Title: Atg2a, Autophagy related 2A in Rattus norvegicus

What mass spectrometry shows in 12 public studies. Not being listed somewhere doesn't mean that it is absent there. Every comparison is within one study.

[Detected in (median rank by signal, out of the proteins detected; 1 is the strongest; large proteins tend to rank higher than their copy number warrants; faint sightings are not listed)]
- cultured neuronal cells | no. 1400 of 6300 (1 study)
- hippocampus | no. 3200 of 8000 (3 studies, 2500 to 5100)
- astrocytes | no. 2200 of 3700 (1 study)
- frontal cortex | no. 3200 of 6700 (1 study)
- spinal cord | no. 3200 of 6700 (2 studies, 2700 to 3700)
- neurointermediate lobe of pituitary | no. 3400 of 7000 (1 study)
- INS-1E cells | no. 4700 of 10000 (1 study)
- primitive heart tube | no. 4200 of 7100 (1 study)
- heart primordium | no. 4300 of 7200 (1 study)

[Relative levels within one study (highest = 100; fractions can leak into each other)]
- fractions of INS-1E cells: cytoplasm 100, whole 51, nucleus 14, membranes 12

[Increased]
- membrane-enriched fraction of rat L6 myoblast cell line differentiated into myotubes; 7-day myotubes vs undifferentiated myoblasts: 1.4-fold (n=3)

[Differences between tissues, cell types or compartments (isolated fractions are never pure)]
- Rattus norvegicus INS-1E cells; membrane fraction vs total lysate: 5-fold lower (n=3)
- Rattus norvegicus INS-1E cells; nucleus vs total lysate: 3.7-fold lower (n=3)